# Synaptotagmin-5 (SYT5), Homo sapiens

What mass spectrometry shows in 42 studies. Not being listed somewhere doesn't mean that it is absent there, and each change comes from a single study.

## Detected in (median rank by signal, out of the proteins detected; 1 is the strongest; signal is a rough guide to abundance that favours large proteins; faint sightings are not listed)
- dentate gyrus; rank 350 of 4900 (1 study)
- temporal cortex; rank 710 of 4800 (2 studies, 550 to 870)
- temporal lobe; rank 900 of 3800 (1 study)
- CA1 region of hippocampus; rank 1100 of 5300 (1 study)
- COR-L24 cells; rank 1400 of 8500 (1 study)
- iPSC-derived cortical neurons; rank 1200 of 4600 (1 study)
- occipital cortex; rank 1200 of 3800 (1 study)
- pancreatic islets; rank 1500 of 5200 (2 studies, 1300 to 1700)
- parietal cortex; rank 1300 of 3700 (1 study)
- decidua; rank 1000 of 1900 (1 study)
- TT cells; rank 2200 of 8100 (1 study)
- pheochromocytoma cells; rank 1500 of 3600 (1 study)
- frontal cortex; rank 1900 of 5300 (2 studies, 1300 to 2600)
- iPSC-derived neurons; rank 2400 of 7500 (2 studies, 2200 to 2600)
- hippocampus; rank 1900 of 4700 (2 studies, 1300 to 2600)
- substantia nigra; rank 2000 of 5000 (2 studies)
- brain; rank 1900 of 4300 (2 studies, 1500 to 2300)
- entorhinal cortex; rank 2100 of 4800 (1 study)
- hippocampal graft (Homo sapiens with Mus musculus); rank 2800 of 7600 (1 study)
- perirhinal cortex; rank 2200 of 4900 (1 study)
- paraganglioma; rank 2000 of 3500 (1 study)
- pancreatic neuroendocrine neoplasm; rank 3000 of 7000 (1 study)
- cerebral cortex; rank 2700 of 5600 (3 studies, 1300 to 3200)
- prefrontal cortex; rank 3300 of 8500 (1 study)
- white matter; rank 3000 of 6900 (1 study)
- sperm; rank 3200 of 6800 (2 studies, 2400 to 3900)
- KCNR cells; rank 3700 of 8700 (1 study)
- craniopharyngioma; rank 2500 of 3600 (1 study)
- MAST109 cells; rank 3800 of 8700 (1 study)
- Mast97 cells; rank 3900 of 8700 (1 study)
- iPSC-derived midbrain dopaminergic neurons; rank 3600 of 6800 (2 studies, 2600 to 4700)
- iPSC-derived dopaminergic neurons; rank 4700 of 8800 (1 study)
- cortical organoids; rank 3900 of 6100 (1 study)
- BT-549 cells; rank 4200 of 7000 (1 study)
- SH-SY5Y cells; rank 5500 of 9000 (2 studies, 4900 to 6100)

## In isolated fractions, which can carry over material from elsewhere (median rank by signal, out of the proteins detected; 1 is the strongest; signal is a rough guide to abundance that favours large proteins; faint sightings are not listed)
- middle frontal gyrus, membranes; rank 480 of 1700 (1 study)

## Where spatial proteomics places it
- plasma membrane (UniProt gives cytoplasmic vesicle and secretory vesicle); iNeurons

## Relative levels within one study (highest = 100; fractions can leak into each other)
- BT-549 cells 100, HCC1937 cells 16, HCC1954 cells 16, HCC1569 cells 15, down to MCF7 cells 13
- BT-549 cells 100, SUM185PE cells 15, HCC1599 cells 15, MDA-MB-453 cells 15, down to MDA-MB-468 cells 13
- COR-L24 cells 100, TT cells 56, SU.86.86 cells 5

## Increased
- cortical organoids (IDMA medium) vs undifferentiated iPSCs — 10-week cortical organoids differentiated from human induced pluripotent stem cells vs human induced pluripotent stem cells (UCLiOO017-A-1 line) — quantified only in IDMA organoid (n=3)
- cortical organoids (BrainPhys medium) vs undifferentiated iPSCs — 10-week cortical organoids differentiated from human induced pluripotent stem cells vs human induced pluripotent stem cells (UCLiOO017-A-1 line) — quantified only in BrainPhys organoid (n=3)
- Ngn2-induced neurons (18 days) vs hiPSCs — human hiPSC-derived Ngn2-induced neurons vs human hiPSCs — 28x (n=2)
- day 7 of neuronal induction vs undifferentiated iPSCs — human iPSC-derived cells carrying doxycycline-inducible NGN2, cultured feeder-free — quantified only in Day 7 neurons (n=3)
- day 14 of neuronal induction vs undifferentiated iPSCs — human iPSC-derived cells carrying doxycycline-inducible NGN2, cultured feeder-free — quantified only in Day 14 neurons (n=3)
- day 7 of neuronal differentiation vs undifferentiated iPSCs — human KOLF2.1J iPSCs differentiated into neurons in culture — 35000x (n=5)
- day 10 of neuronal differentiation vs undifferentiated iPSCs — human KOLF2.1J iPSCs differentiated into neurons in culture — 11000x (n=5)
- day 14 of neuronal differentiation vs undifferentiated iPSCs — human KOLF2.1J iPSCs differentiated into neurons in culture — 28000x (n=5)
- day 21 of neuronal differentiation vs undifferentiated iPSCs — human KOLF2.1J iPSCs differentiated into neurons in culture — 41000x (n=5)
- day 28 of neuronal differentiation vs undifferentiated iPSCs — human KOLF2.1J iPSCs differentiated into neurons in culture — 45000x (n=5)

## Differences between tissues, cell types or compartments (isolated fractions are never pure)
- isolated cerebral vessels vs bulk cortical tissue — cortical brain tissue of healthy adult humans — 3.4x lower (n=4)
- nucleus vs whole cell input — human neural stem cells — 1.5x higher (n=4)
- nucleus vs cytosol — human neural stem cells — 1.7x higher (n=4)
- islets vs exocrine tissue, non-pregnant — Homo sapiens — 3.5x higher (n=6)